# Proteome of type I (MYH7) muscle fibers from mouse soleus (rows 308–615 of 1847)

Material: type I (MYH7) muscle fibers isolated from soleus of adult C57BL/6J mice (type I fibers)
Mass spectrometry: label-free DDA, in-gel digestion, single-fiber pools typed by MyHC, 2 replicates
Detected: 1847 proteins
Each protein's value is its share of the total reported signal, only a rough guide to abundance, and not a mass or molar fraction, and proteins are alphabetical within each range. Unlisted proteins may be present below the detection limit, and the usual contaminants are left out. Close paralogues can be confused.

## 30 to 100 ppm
Abcb7, Iron-sulfur clusters transporter ABCB7, mitochondrial
Abce1, ATP-binding cassette sub-family E member 1
Abhd11, sn-1-specific diacylglycerol lipase ABHD11
Acad12, Acyl-Coenzyme A dehydrogenase family, member 12
Acad8, Isobutyryl-CoA dehydrogenase, mitochondrial
Acad9, Complex I assembly factor ACAD9, mitochondrial
Acot9/Acot10, Acyl-coenzyme A thioesterase 9, mitochondrial
Acox1, Peroxisomal acyl-coenzyme A oxidase 1
Actc1, Actin, alpha cardiac muscle 1
Actr1a, Alpha-centractin
Adipoq, Adiponectin
Afg3l2, Mitochondrial inner membrane m-AAA protease component AFG3L2
Ak2, Adenylate kinase 2, mitochondrial
Ak3, GTP:AMP phosphotransferase AK3, mitochondrial
Akr1b10, aldose reductase
Ampd1, AMP deaminase 1
Ankrd2, Ankyrin repeat domain-containing protein 2
Anxa11, Annexin A11
Anxa4, Annexin A4
Anxa5, Annexin A5
Ap1b1, AP-1 complex subunit beta-1
Apoo, MICOS complex subunit Mic26
Arg1, Arginase-1
Asph, Aspartyl/asparaginyl beta-hydroxylase
Atp5mj, ATP synthase F(0) complex subunit j, mitochondrial
Atp5pf, ATP synthase peripheral stalk subunit F6, mitochondrial
Auh, Methylglutaconyl-CoA hydratase, mitochondrial
Bcap31, B-cell receptor-associated protein 31
Bckdha, 2-oxoisovalerate dehydrogenase subunit alpha, mitochondrial
Bckdhb, 2-oxoisovalerate dehydrogenase subunit beta, mitochondrial
Bcl2l13, Bcl-2-like protein 13
Bhmt, Betaine--homocysteine S-methyltransferase 1
Bin1, Myc box-dependent-interacting protein 1
Bphl, Serine hydrolase BPHL
Bsg, Basigin
C1qbp, Complement component 1 Q subcomponent-binding protein, mitochondrial
Cacna1s, Voltage-dependent L-type calcium channel subunit alpha-1S
Calu, Calumenin
Cap2, Adenylyl cyclase-associated protein 2
Cav1, Caveolin-1
Cavin1, Caveolae-associated protein 1
Cbr4, 3-oxoacyl-[acyl-carrier-protein] reductase
Cct3, T-complex protein 1 subunit gamma
Cct4, T-complex protein 1 subunit delta
Cct5, T-complex protein 1 subunit epsilon
Cct6a, T-complex protein 1 subunit zeta
Cct7, T-complex protein 1 subunit eta
Cct8, T-complex protein 1 subunit theta
Cfl2, Cofilin-2
Cltc, Clathrin heavy chain 1
Col6a3, Collagen, type VI, alpha 3
Coq10a, Coenzyme Q-binding protein COQ10 homolog B, mitochondrial
Coq3, Ubiquinone biosynthesis O-methyltransferase, mitochondrial
Coq5, 2-methoxy-6-polyprenyl-1,4-benzoquinol methylase, mitochondrial
Coq6, Ubiquinone biosynthesis monooxygenase COQ6, mitochondrial
Cox6a2, Cytochrome c oxidase subunit 6A2, mitochondrial
Cox7a2, Cytochrome c oxidase subunit 7A2, mitochondrial
Cox7b, Cytochrome c oxidase subunit 7B, mitochondrial
Cps1, Carbamoyl-phosphate synthase [ammonia], mitochondrial
Ctsd, Cathepsin D
Cyb5r3, NADH-cytochrome b5 reductase 3
Dbt, Lipoamide acyltransferase component of branched-chain alpha-keto acid dehydrogenase complex, mitochondrial
Dcn, Decorin
Dnaja2, DnaJ homolog subfamily A member 2
Dnaja4, DnaJ homolog subfamily A member 4
Dnajc11, DnaJ homolog subfamily C member 11
Dnm1l, Dynamin-1-like protein
Dync1h1, Cytoplasmic dynein 1 heavy chain 1
Eci2, Enoyl-CoA delta isomerase 2
Eef1a1, Elongation factor 1-alpha 1
Eef1g, Elongation factor 1-gamma
Eef2, Elongation factor 2
Ehd2, EH domain-containing protein 2
Epdr1, Mammalian ependymin-related protein 1
Ephx2, Bifunctional epoxide hydrolase 2
Fahd2a, Oxaloacetate tautomerase Fahd2a, mitochondrial
Fam162a, Protein FAM162A
Fam210a, Protein FAM210A
Fech, Ferrochelatase, mitochondrial
Fhl3, Four and a half LIM domains protein 3
Fis1, Mitochondrial fission 1 protein
Fundc2, FUN14 domain-containing protein 2
Gbe1, 1,4-alpha-glucan-branching enzyme
Gm20390, Nucleoside diphosphate kinase
Gm20425
Gnb2, Guanine nucleotide-binding protein G(I)/G(S)/G(T) subunit beta-2
Grpel1, GrpE protein homolog 1, mitochondrial
Gsdma/Gsdma2, Gasdermin-A
Gstz1, Maleylacetoacetate isomerase
Gyg1, Glycogenin-1
H1-2, Histone H1.2
H3c2, Histone H3.2
Hdhd5, Haloacid dehalogenase-like hydrolase domain-containing 5
Higd1a, HIG1 domain family member 1A, mitochondrial
Hint2, Adenosine 5'-monophosphoramidase HINT2
Hmgcl, Hydroxymethylglutaryl-CoA lyase, mitochondrial
Hsd17b4, Peroxisomal multifunctional enzyme type 2
Hsd17b8, (3R)-3-hydroxyacyl-CoA dehydrogenase
Hsdl2, Hydroxysteroid dehydrogenase-like protein 2
Hsp90b1, Endoplasmin
Hspa4, Heat shock 70 kDa protein 4
Hspb2, Heat shock protein beta-2
Hspb7, Heat shock protein beta-7
Iars2, Isoleucine--tRNA ligase, mitochondrial
Igkc, Immunoglobulin kappa constant
Jph2, Junctophilin-2
Jsrp1, Junctional sarcoplasmic reticulum protein 1
Kgd4, Alpha-ketoglutarate dehydrogenase component 4
Lamb2, Laminin subunit beta-2
Lamp1, Lysosome-associated membrane glycoprotein 1
Lamtor3, Ragulator complex protein LAMTOR3
Lap3, Cytosol aminopeptidase
Lmna, Prelamin-A/C
Lmod2, Leiomodin-2
Lonp1, Lon protease homolog, mitochondrial
Macrod1, ADP-ribose glycohydrolase MACROD1
Mccc1, Methylcrotonoyl-CoA carboxylase subunit alpha, mitochondrial
Mccc2, Methylcrotonoyl-CoA carboxylase beta chain, mitochondrial
Mcu, Calcium uniporter protein, mitochondrial
Mecr, Enoyl-[acyl-carrier-protein] reductase, mitochondrial
Mgst1, Microsomal glutathione S-transferase 1
Micos10, MICOS complex subunit Mic10
Micos13, MICOS complex subunit MIC13
Mmut, Methylmalonyl-CoA mutase, mitochondrial
Mt-Cyb, Cytochrome b
mt-Nd2, NADH-ubiquinone oxidoreductase chain 2
Mtarc2, Mitochondrial amidoxime reducing component 2
Mtatp6, ATP synthase F(0) complex subunit a
Mtx1, Metaxin-1
Mtx2, Metaxin-2
Myo18a, Unconventional myosin-XVIIIa
Myoz1, Myozenin-1
Nceh1, Neutral cholesterol ester hydrolase 1
Ndrg2, Protein NDRG2
Ndufb2, NADH dehydrogenase [ubiquinone] 1 beta subcomplex subunit 2, mitochondrial
Ndufv3, NADH:ubiquinone oxidoreductase core subunit V3
Nfs1, Cysteine desulfurase
Nid1, Nidogen-1
Oat, Ornithine aminotransferase, mitochondrial
Opa1, Dynamin-like GTPase OPA1, mitochondrial
Pabpc4, Polyadenylate-binding protein
Pc, Pyruvate carboxylase, mitochondrial
Pdia6, Protein disulfide-isomerase A6
Pdk1, [Pyruvate dehydrogenase (acetyl-transferring)] kinase isozyme 1, mitochondrial
Pdpr, Pyruvate dehydrogenase phosphatase regulatory subunit, mitochondrial
Pgk1, Phosphoglycerate kinase 1
Pgm1, Phosphoglucomutase-1
Phka1, Phosphorylase b kinase regulatory subunit alpha, skeletal muscle isoform
Pitrm1, Presequence protease, mitochondrial
Pmpca, Mitochondrial-processing peptidase subunit alpha
Pmpcb, Mitochondrial-processing peptidase subunit beta
Ppa2, Inorganic pyrophosphatase 2, mitochondrial
Ppib, Peptidyl-prolyl cis-trans isomerase B
Ppp1cb, Serine/threonine-protein phosphatase PP1-beta catalytic subunit
Ppp2ca, Serine/threonine-protein phosphatase 2A catalytic subunit alpha isoform
Prdx2, Peroxiredoxin-2
Psma1, Proteasome subunit alpha type-1
Psma3, Proteasome subunit alpha type-3
Psma4, Proteasome subunit alpha type-4
Psma5, Proteasome subunit alpha type-5
Psma6, Proteasome subunit alpha type-6
Psma7/Psma8, Proteasome subunit alpha type-7
Psmb5, Proteasome subunit beta type-5
Psmd1, 26S proteasome non-ATPase regulatory subunit 1
Psmd11, 26S proteasome non-ATPase regulatory subunit 11
Psmd2, 26S proteasome non-ATPase regulatory subunit 2
Psmd3, 26S proteasome non-ATPase regulatory subunit 3
Psmd6, 26S proteasome non-ATPase regulatory subunit 6
Pura, Transcriptional activator protein Pur-alpha
Q8VE95, UPF0598 protein C8orf82 homolog
Rab10, Ras-related protein Rab-10
Rab11b/Rab11a, Ras-related protein Rab-11B
Rab14, Ras-related protein Rab-14
Rab1a, Ras-related protein Rab-1A
Rab6a/Rab6b, Ras-related protein Rab-6A
Rmdn1, Regulator of microtubule dynamics protein 1
Rpl10a, Large ribosomal subunit protein uL1
Rpl12, Large ribosomal subunit protein uL11
Rpl30, Large ribosomal subunit protein eL30
Rplp0, Large ribosomal subunit protein uL10
Rpn1, Dolichyl-diphosphooligosaccharide--protein glycosyltransferase subunit 1
Rps16, Small ribosomal subunit protein uS9
Rps18, Small ribosomal subunit protein uS13
Rps19, Small ribosomal subunit protein eS19
Rps20, Small ribosomal subunit protein uS10
Rps3, Small ribosomal subunit protein uS3
Rps3a, Small ribosomal subunit protein eS1
Rps4x, Small ribosomal subunit protein eS4
Rps5, Small ribosomal subunit protein uS7
Rps7, Small ribosomal subunit protein eS7
Rpsa, Small ribosomal subunit protein uS2
Rtn4ip1, NAD(P)H oxidoreductase RTN4IP1, mitochondrial
Sacm1l, Phosphatidylinositol-3-phosphatase SAC1
Sccpdh, Saccharopine dehydrogenase-like oxidoreductase
Scp2, Sterol carrier protein 2
Sdhc, Succinate dehydrogenase cytochrome b560 subunit, mitochondrial
Serpinh1, Serpin H1
Sfn, 14-3-3 protein sigma
Sh3bgr, SH3 domain-binding glutamic acid-rich protein
Stim1, Stromal interaction molecule 1
Stoml2, Stomatin-like protein 2, mitochondrial
Suclg2, Succinate--CoA ligase [GDP-forming] subunit beta, mitochondrial
Taco1, Translational activator of cytochrome c oxidase 1
Tcap, Telethonin
Tcp1, T-complex protein 1 subunit alpha
Tecr, Very-long-chain enoyl-CoA reductase
Tfam, Transcription factor A, mitochondrial
Timm44, Mitochondrial import inner membrane translocase subunit TIM44
Tmem38b, Trimeric intracellular cation channel type B
Tmod1, Tropomodulin-1
Trap1, Heat shock protein 75 kDa, mitochondrial
Txn, Thioredoxin
Vapb, Vesicle-associated membrane protein-associated protein B
Vcl, Vinculin
Vim, Vimentin
Wdr1, WD repeat-containing protein 1
Ybx3, Y-box-binding protein 3
Ywhaz, 14-3-3 protein zeta/delta

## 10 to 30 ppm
Abcb8, Mitochondrial potassium channel ATP-binding subunit
Ablim1, Actin-binding LIM protein 1
Acly, ATP-citrate synthase
Acp6, Lysophosphatidic acid phosphatase type 6
Actr3, Actin-related protein 3
Adhfe1, Hydroxyacid-oxoacid transhydrogenase, mitochondrial
Adsl, Adenylosuccinate lyase
Ahcy, Adenosylhomocysteinase
Ak1, Adenylate kinase isoenzyme 1
Alad, Delta-aminolevulinic acid dehydratase
Anxa7, Annexin A7
Apmap, Adipocyte plasma membrane-associated protein
Apoa1, Apolipoprotein A-I
Aqp1, Aquaporin-1
Aspn, Asporin
Ass1, Argininosuccinate synthase
Bckdk, Branched-chain alpha-ketoacid dehydrogenase kinase
Blmh, Bleomycin hydrolase
Cacnb1, Voltage-dependent L-type calcium channel subunit beta-1
Cct2, T-complex protein 1 subunit beta
Cdh13, Cadherin-13
Col1a2, Collagen alpha-2(I) chain
Ddb1, DNA damage-binding protein 1
Dhrs7c, Dehydrogenase/reductase SDR family member 7C
Eif2s1, Eukaryotic translation initiation factor 2 subunit 1
Eno2, Gamma-enolase
Fkbp1a, Peptidyl-prolyl cis-trans isomerase FKBP1A
Ghitm, Growth hormone-inducible transmembrane protein
Gstm1, Glutathione S-transferase Mu 1
Hsp90aa1, Heat shock protein HSP 90-alpha
Isoc2a, Isochorismatase domain-containing protein 2A
Jph1, Junctophilin-1
L2hgdh, L-2-hydroxyglutarate dehydrogenase, mitochondrial
Lamb1, Laminin subunit beta-1
Lnpk, Endoplasmic reticulum junction formation protein lunapark
Manf, Mesencephalic astrocyte-derived neurotrophic factor
Maob, Amine oxidase [flavin-containing] B
Mlycd, Malonyl-CoA decarboxylase, mitochondrial
Mri1, Methylthioribose-1-phosphate isomerase
Myh7b, Myosin-7B
Naxd, ATP-dependent (S)-NAD(P)H-hydrate dehydratase
Naxe, NAD(P)H-hydrate epimerase
Ndufb1, NADH dehydrogenase [ubiquinone] 1 beta subcomplex subunit 1
Opa3, Optic atrophy 3 protein homolog
Pbxip1, Pre-B-cell leukemia transcription factor-interacting protein 1
Pdp1, [Pyruvate dehydrogenase [acetyl-transferring]]-phosphatase 1, mitochondrial
Por, NADPH--cytochrome P450 reductase
Ppp1r12b, Protein phosphatase 1 regulatory subunit 12B
Psma2, Proteasome subunit alpha type-2
Psmb1, Proteasome subunit beta type-1
Psmb3, Proteasome subunit beta type-3
Psmb4, Proteasome subunit beta type-4
Psmb6, Proteasome subunit beta type-6
Psmc5, 26S proteasome regulatory subunit 8
Psmd12, 26S proteasome non-ATPase regulatory subunit 12
Psmd13, 26S proteasome non-ATPase regulatory subunit 13
Psmd7, 26S proteasome non-ATPase regulatory subunit 7
Psmd8, 26S proteasome non-ATPase regulatory subunit 8
Rab18, Ras-related protein Rab-18
Rab2a/Rab2b, Ras-related protein Rab-2A
Rngtt, mRNA-capping enzyme
Rpl11, Large ribosomal subunit protein uL5
Rpn2, Dolichyl-diphosphooligosaccharide--protein glycosyltransferase subunit 2
Rps10, Small ribosomal subunit protein eS10
Rps13, Small ribosomal subunit protein uS15
Rps14, Small ribosomal subunit protein uS11
Sdhd, Succinate dehydrogenase [ubiquinone] cytochrome b small subunit, mitochondrial
Sgca, Alpha-sarcoglycan
Sgcd, Delta-sarcoglycan
Sgcg, Gamma-sarcoglycan
Slc16a1, Monocarboxylate transporter 1
Slc25a22, Mitochondrial glutamate carrier 1
Slirp, SRA stem-loop-interacting RNA-binding protein, mitochondrial
Spryd4, SPRY domain-containing protein 4
Ssbp1, Single-stranded DNA-binding protein, mitochondrial
Stip1, Stress-induced-phosphoprotein 1
Synm, Synemin
Tgm2, Protein-glutamine gamma-glutamyltransferase 2
Timm50, Mitochondrial import inner membrane translocase subunit TIM50
Tmed10, Transmembrane emp24 domain-containing protein 10
Tmem109, Voltage-gated monoatomic cation channel TMEM109
Tmem14c, Transmembrane protein 14C
Tmt1a, Methyltransferase like 7A1
Tomm22, Mitochondrial import receptor subunit TOM22 homolog
Trdn, Triadin
Tsfm, Elongation factor Ts, mitochondrial
Tst, Thiosulfate sulfurtransferase
Tuba1b, Tubulin alpha-1B chain
Twf2, Twinfilin-2
Uba1, Ubiquitin-like modifier-activating enzyme 1